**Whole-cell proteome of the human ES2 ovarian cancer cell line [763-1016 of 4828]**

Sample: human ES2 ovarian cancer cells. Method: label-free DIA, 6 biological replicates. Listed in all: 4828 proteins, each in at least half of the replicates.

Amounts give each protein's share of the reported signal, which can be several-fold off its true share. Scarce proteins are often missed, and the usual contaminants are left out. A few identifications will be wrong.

MCM5 (DNA replication licensing factor MCM5): 0.02%; S100A13 (Protein S100-A13): 0.02%; DCXR (L-xylulose reductase): 0.02%; ADSL (Adenylosuccinate lyase): 0.02%; UROD (Uroporphyrinogen decarboxylase): 0.02%; SNRPB2 (U2 small nuclear ribonucleoprotein B''): 0.02%; FH (Fumarate hydratase, mitochondrial): 0.019%; SMC5 (Structural maintenance of chromosomes protein 5): 0.019%; PCMT1 (Protein-L-isoaspartate(D-aspartate) O-methyltransferase): 0.019%; HAT1 (Histone acetyltransferase type B catalytic subunit): 0.019%; EIF2S2 (Eukaryotic translation initiation factor 2 subunit 2): 0.019%; WDR77 (Methylosome protein WDR77): 0.019%; PSMD7 (26S proteasome non-ATPase regulatory subunit 7): 0.019%; RTRAF (RNA transcription, translation and transport factor protein): 0.019%; PSMD3 (26S proteasome non-ATPase regulatory subunit 3): 0.019%; ACAT1 (Acetyl-CoA acetyltransferase, mitochondrial): 0.019%; CAPZA1 (F-actin-capping protein subunit alpha-1): 0.019%.
RBM39 (RNA-binding protein 39): 0.019%; ACTR1B/ACTR1A (Beta-centractin): 0.019%; AIMP2 (Aminoacyl tRNA synthase complex-interacting multifunctional protein 2): 0.019%; PSMF1 (Proteasome inhibitor PI31 subunit): 0.019%; SLC2A1 (Solute carrier family 2, facilitated glucose transporter member 1): 0.019%; PSMB5 (Proteasome subunit beta type-5): 0.019%; HM13 (Signal peptide peptidase): 0.019%; SAFB (Scaffold attachment factor B1): 0.019%; NAP1L4 (Nucleosome assembly protein 1-like 4): 0.019%; C11orf68 (UPF0696 protein C11orf68): 0.019%; EIF3M (Eukaryotic translation initiation factor 3 subunit M): 0.019%; SNRPF (Small nuclear ribonucleoprotein F): 0.019%; ABCF1 (ATP-binding cassette sub-family F member 1): 0.019%; MRTO4 (mRNA turnover protein 4 homolog): 0.019%; ACADM (Medium-chain specific acyl-CoA dehydrogenase, mitochondrial): 0.019%; PSMD6 (26S proteasome non-ATPase regulatory subunit 6): 0.019%; BAG6 (Large proline-rich protein BAG6): 0.019%.
EFTUD2 (116 kDa U5 small nuclear ribonucleoprotein component): 0.019%; UPF1 (Regulator of nonsense transcripts 1): 0.019%; CBR1 (Carbonyl reductase [NADPH] 1): 0.019%; CAPRIN1 (Caprin-1): 0.019%; PPAT (Amidophosphoribosyltransferase): 0.019%; NUP107 (Nuclear pore complex protein Nup107): 0.019%; MATR3 (Matrin-3): 0.019%; PRPF8 (Pre-mRNA-processing-splicing factor 8): 0.019%; UBE2E1/UBE2E2 (Ubiquitin-conjugating enzyme E2 E1): 0.019%; S100A10 (Protein S100-A10): 0.019%; ATL3 (Atlastin-3): 0.019%; DNM2 (Dynamin-2): 0.019%; CDC37 (Hsp90 co-chaperone Cdc37): 0.019%; CCN2 (CCN family member 2): 0.019%; RFC5 (Replication factor C subunit 5): 0.019%; XPO1 (Exportin-1): 0.019%; LAP3 (Cytosol aminopeptidase): 0.019%.
LBR (Delta(14)-sterol reductase LBR): 0.019%; DDT (D-dopachrome decarboxylase): 0.019%; USP39 (Ubiquitin carboxyl-terminal hydrolase 39): 0.019%; FKBP8 (Peptidyl-prolyl cis-trans isomerase FKBP8): 0.018%; RCC2 (Protein RCC2): 0.018%; DNAJA1 (DnaJ homolog subfamily A member 1): 0.018%; HADHA (Trifunctional enzyme subunit alpha, mitochondrial): 0.018%; EIF1AX (Eukaryotic translation initiation factor 1A, X-chromosomal): 0.018%; FAF2 (FAS-associated factor 2): 0.018%; SCEL (Sciellin): 0.018%, detected in 5 of 6; UQCRC2 (Cytochrome b-c1 complex subunit 2, mitochondrial): 0.018%; RAP2A/RAP2B/RAP2C (Ras-related protein Rap-2a): 0.018%; SNRPE (Small nuclear ribonucleoprotein E): 0.018%; UPP1 (Uridine phosphorylase 1): 0.018%; NASP (Nuclear autoantigenic sperm protein): 0.018%; SNX3 (Sorting nexin-3): 0.018%; G6PD (Glucose-6-phosphate 1-dehydrogenase): 0.018%.
NELFE (Negative elongation factor E): 0.018%; DAZAP1 (DAZ-associated protein 1): 0.018%; PRMT5 (Protein arginine N-methyltransferase 5): 0.018%; AK1 (Adenylate kinase isoenzyme 1): 0.018%; HMGB2 (High mobility group protein B2): 0.018%; DRAP1 (Dr1-associated corepressor): 0.018%; SCP2 (Sterol carrier protein 2): 0.018%; HGS (Hepatocyte growth factor-regulated tyrosine kinase substrate): 0.018%; ARPC5L (Actin-related protein 2/3 complex subunit 5-like protein): 0.018%; SUGT1 (Protein SGT1 homolog): 0.018%; TMED7 (Transmembrane emp24 domain-containing protein 7): 0.018%; EIF2B4 (Translation initiation factor eIF2B subunit delta): 0.018%; ALYREF (THO complex subunit 4): 0.018%; BCCIP (BRCA2 and CDKN1A-interacting protein): 0.018%; PSMD11 (26S proteasome non-ATPase regulatory subunit 11): 0.018%; DBI (Acyl-CoA-binding protein): 0.018%; PYGB (Glycogen phosphorylase, brain form): 0.018%.
MAT2B (Methionine adenosyltransferase 2 subunit beta): 0.018%; NOP56 (Nucleolar protein 56): 0.018%; CTSB (Cathepsin B): 0.018%; HK2 (Hexokinase-2): 0.018%; CLINT1 (Clathrin interactor 1): 0.018%; EIF3L (Eukaryotic translation initiation factor 3 subunit L): 0.018%; CHERP (Calcium homeostasis endoplasmic reticulum protein): 0.018%; PCBD1 (Pterin-4-alpha-carbinolamine dehydratase): 0.018%; SNRNP200 (U5 small nuclear ribonucleoprotein 200 kDa helicase): 0.018%; PFKM (ATP-dependent 6-phosphofructokinase, muscle type): 0.018%; MRPL19 (Large ribosomal subunit protein bL19m): 0.018%; EIF4G2 (Eukaryotic translation initiation factor 4 gamma 2): 0.018%; GNA13 (Guanine nucleotide-binding protein subunit alpha-13): 0.018%; LRRC40 (Leucine-rich repeat-containing protein 40): 0.018%; PFDN1 (Prefoldin subunit 1): 0.018%; ATAD3B/ATAD3A (ATPase family AAA domain-containing protein 3B): 0.018%; CTNND1 (Catenin delta-1): 0.017%.
PPP1CA (Serine/threonine-protein phosphatase PP1-alpha catalytic subunit): 0.017%; CNOT1 (CCR4-NOT transcription complex subunit 1): 0.017%; TSN (Translin): 0.017%; IMPA1 (Inositol monophosphatase 1): 0.017%; AARS1 (Alanine--tRNA ligase, cytoplasmic): 0.017%; ARHGAP1 (Rho GTPase-activating protein 1): 0.017%; PES1 (Pescadillo homolog): 0.017%; LCP1/PLS3 (Plastin-2): 0.017%; NDUFB9 (NADH dehydrogenase [ubiquinone] 1 beta subcomplex subunit 9): 0.017%; PDAP1 (28 kDa heat- and acid-stable phosphoprotein): 0.017%; PAFAH1B2 (Platelet-activating factor acetylhydrolase IB subunit alpha2): 0.017%; EDF1 (Endothelial differentiation-related factor 1): 0.017%; MEAK7 (MTOR-associated protein MEAK7): 0.017%; AP2B1/AP1B1 (AP-2 complex subunit beta): 0.017%; RRP9 (U3 small nucleolar RNA-interacting protein 2): 0.017%; ARL3 (ADP-ribosylation factor-like protein 3): 0.017%; AKR1B1 (Aldo-keto reductase family 1 member B1): 0.017%.
PAFAH1B3 (Platelet-activating factor acetylhydrolase IB subunit alpha1): 0.017%; SCCPDH (Saccharopine dehydrogenase-like oxidoreductase): 0.017%; SEC16A (Protein transport protein Sec16A): 0.017%; MCM6 (DNA replication licensing factor MCM6): 0.017%; MCM4 (DNA replication licensing factor MCM4): 0.017%; GAR1 (H/ACA ribonucleoprotein complex subunit 1): 0.017%; HEXB (Beta-hexosaminidase subunit beta): 0.017%; ATP5PD (ATP synthase peripheral stalk subunit d, mitochondrial): 0.017%; RCN1 (Reticulocalbin-1): 0.017%; SUCLG1 (Succinate--CoA ligase [ADP/GDP-forming] subunit alpha, mitochondrial): 0.017%; GSS (Glutathione synthetase): 0.017%; RAB18 (Ras-related protein Rab-18): 0.017%; DBN1 (Drebrin): 0.017%; PSMG1 (Proteasome assembly chaperone 1): 0.017%; PFDN5 (Prefoldin subunit 5): 0.017%; CDC5L (Cell division cycle 5-like protein): 0.017%; ABCE1 (ATP-binding cassette sub-family E member 1): 0.017%.
CUL1 (Cullin-1): 0.017%; COX5A (Cytochrome c oxidase subunit 5A, mitochondrial): 0.017%; POLR1C (DNA-directed RNA polymerases I and III subunit RPAC1): 0.017%; NCEH1 (Neutral cholesterol ester hydrolase 1): 0.017%; HPRT1 (Hypoxanthine-guanine phosphoribosyltransferase): 0.017%; SEC11A (Signal peptidase complex catalytic subunit SEC11A): 0.017%; AKAP12 (A-kinase anchor protein 12): 0.017%; SURF4 (Surfeit locus protein 4): 0.017%; MESD (LRP chaperone MESD): 0.017%; PCNP (PEST proteolytic signal-containing nuclear protein): 0.017%; ARL2 (ADP-ribosylation factor-like protein 2): 0.017%; HP1BP3 (Heterochromatin protein 1-binding protein 3): 0.017%; SLC3A2 (Amino acid transporter heavy chain SLC3A2): 0.016%; ANP32E (Acidic leucine-rich nuclear phosphoprotein 32 family member E): 0.016%; EZR (Ezrin): 0.016%; NPEPPS (Puromycin-sensitive aminopeptidase): 0.016%; RBM8A (RNA-binding protein 8A): 0.016%.
SNX2 (Sorting nexin-2): 0.016%; EIF4B (Eukaryotic translation initiation factor 4B): 0.016%; PBDC1 (Protein PBDC1): 0.016%; HEATR1 (HEAT repeat-containing protein 1): 0.016%; SERPINE1 (Plasminogen activator inhibitor 1): 0.016%; TAX1BP3 (Tax1-binding protein 3): 0.016%; APMAP (Adipocyte plasma membrane-associated protein): 0.016%; ZC3H11A (Zinc finger CCCH domain-containing protein 11A): 0.016%; NRAS/KRAS (GTPase NRas): 0.016%; ELOVL5 (Very long chain fatty acid elongase 5): 0.016%; NIPSNAP2 (Protein NipSnap homolog 2): 0.016%; NHP2 (H/ACA ribonucleoprotein complex subunit 2): 0.016%; ATP5ME (ATP synthase F(0) complex subunit e, mitochondrial): 0.016%; SMTN (Smoothelin): 0.016%; SEPTIN10 (Septin-10): 0.016%; FDPS (Farnesyl pyrophosphate synthase): 0.016%; CEP170 (Centrosomal protein of 170 kDa): 0.016%.
ARL8B (ADP-ribosylation factor-like protein 8B): 0.016%; ATP1B1 (Sodium/potassium-transporting ATPase subunit beta-1): 0.016%; UMPS (Uridine 5'-monophosphate synthase): 0.016%; SLC25A10 (Mitochondrial dicarboxylate carrier): 0.016%; SNRNP40 (U5 small nuclear ribonucleoprotein 40 kDa protein): 0.016%; CIRBP (Cold-inducible RNA-binding protein): 0.016%; NDUFV2 (NADH dehydrogenase [ubiquinone] flavoprotein 2, mitochondrial): 0.016%; CPSF6 (Cleavage and polyadenylation specificity factor subunit 6): 0.016%; VPS29 (Vacuolar protein sorting-associated protein 29): 0.016%; PRPF6 (Pre-mRNA-processing factor 6): 0.016%; FAM98B (Protein FAM98B): 0.016%; GSTM3 (Glutathione S-transferase Mu 3): 0.016%; GNG12 (Guanine nucleotide-binding protein G(I)/G(S)/G(O) subunit gamma-12): 0.016%; HDLBP (Vigilin): 0.016%; PSMB2 (Proteasome subunit beta type-2): 0.016%; PRRC2C (Protein PRRC2C): 0.016%; GFM1 (Elongation factor G, mitochondrial): 0.016%.
TP53BP1 (TP53-binding protein 1): 0.016%; CAPN1 (Calpain-1 catalytic subunit): 0.016%; DYNLL1/DYNLL2 (Dynein light chain 1, cytoplasmic): 0.016%; RTCA (RNA 3'-terminal phosphate cyclase): 0.016%; PSMD10 (26S proteasome non-ATPase regulatory subunit 10): 0.016%; NDUFB11 (NADH dehydrogenase [ubiquinone] 1 beta subcomplex subunit 11, mitochondrial): 0.016%; HNRNPUL1 (Heterogeneous nuclear ribonucleoprotein U-like protein 1): 0.016%; CPOX (Oxygen-dependent coproporphyrinogen-III oxidase, mitochondrial): 0.015%; UQCRC1 (Cytochrome b-c1 complex subunit 1, mitochondrial): 0.015%; CAPNS1 (Calpain small subunit 1): 0.015%; NAA15 (N-alpha-acetyltransferase 15, NatA auxiliary subunit): 0.015%; UTP18 (U3 small nucleolar RNA-associated protein 18 homolog): 0.015%; RHOA (Transforming protein RhoA): 0.015%; CTSD (Cathepsin D): 0.015%; CD47 (Leukocyte surface antigen CD47): 0.015%; CARS1 (Cysteine--tRNA ligase, cytoplasmic): 0.015%; DENR (Density-regulated protein): 0.015%.
DDX19A/DDX19B (ATP-dependent RNA helicase DDX19A): 0.015%; DYNC1I2 (Cytoplasmic dynein 1 intermediate chain 2): 0.015%; NDUFS7 (NADH dehydrogenase [ubiquinone] iron-sulfur protein 7, mitochondrial): 0.015%; LAMTOR1 (Ragulator complex protein LAMTOR1): 0.015%; HCFC1 (Host cell factor 1): 0.015%; NLE1 (Notchless protein homolog 1): 0.015%; NUP155 (Nuclear pore complex protein Nup155): 0.015%; SAFB2 (Scaffold attachment factor B2): 0.015%; TMX1 (Thioredoxin-related transmembrane protein 1): 0.015%; FUBP3 (Far upstream element-binding protein 3): 0.015%; SERPINB6 (Serpin B6): 0.015%; GHITM (Growth hormone-inducible transmembrane protein): 0.015%; NEDD8 (Ubiquitin-like protein NEDD8): 0.015%; GYS1 (Glycogen [starch] synthase, muscle): 0.015%; MYO1C (Unconventional myosin-Ic): 0.015%; AP3B1 (AP-3 complex subunit beta-1): 0.015%; RAE1 (mRNA export factor RAE1): 0.015%.
SEPTIN9 (Septin-9): 0.015%; CHMP5 (Charged multivesicular body protein 5): 0.015%; SKP1 (S-phase kinase-associated protein 1): 0.015%; SMC4 (Structural maintenance of chromosomes protein 4): 0.015%; NUP85 (Nuclear pore complex protein Nup85): 0.015%; UGP2 (UTP--glucose-1-phosphate uridylyltransferase): 0.015%; NDUFS1 (NADH-ubiquinone oxidoreductase 75 kDa subunit, mitochondrial): 0.015%; RRP12 (RRP12-like protein): 0.015%; TXNL1 (Thioredoxin-like protein 1): 0.015%; ECPAS (Proteasome adapter and scaffold protein ECM29): 0.015%; EMD (Emerin): 0.015%; COPZ1 (Coatomer subunit zeta-1): 0.015%; EMG1 (Ribosomal RNA small subunit methyltransferase NEP1): 0.015%; MTHFD2 (Bifunctional methylenetetrahydrofolate dehydrogenase/cyclohydrolase, mitochondrial): 0.015%; SLC25A24 (Mitochondrial adenyl nucleotide antiporter SLC25A24): 0.015%; NCBP1 (Nuclear cap-binding protein subunit 1): 0.015%; UBLCP1 (Ubiquitin-like domain-containing CTD phosphatase 1): 0.015%.
MTDH (Protein LYRIC): 0.015%; RELA (Transcription factor p65): 0.015%; RBM47 (RNA-binding protein 47): 0.015%; MVP (Major vault protein): 0.015%; TPT1 (Translationally-controlled tumor protein): 0.015%; HNRNPA0 (Heterogeneous nuclear ribonucleoprotein A0): 0.015%; CYFIP1 (Cytoplasmic FMR1-interacting protein 1): 0.015%; DNAJC2 (DnaJ homolog subfamily C member 2): 0.015%; PUM3 (Pumilio homolog 3): 0.015%; ARPC3 (Actin-related protein 2/3 complex subunit 3): 0.015%; TOMM40 (Mitochondrial import receptor subunit TOM40 homolog): 0.015%; SMC2 (Structural maintenance of chromosomes protein 2): 0.015%; HCLS1 (Hematopoietic lineage cell-specific protein): 0.015%; PLOD3 (Multifunctional procollagen lysine hydroxylase and glycosyltransferase LH3): 0.014%; TBRG4 (FAST kinase domain-containing protein 4): 0.014%; NSDHL (Sterol-4-alpha-carboxylate 3-dehydrogenase, decarboxylating): 0.014%.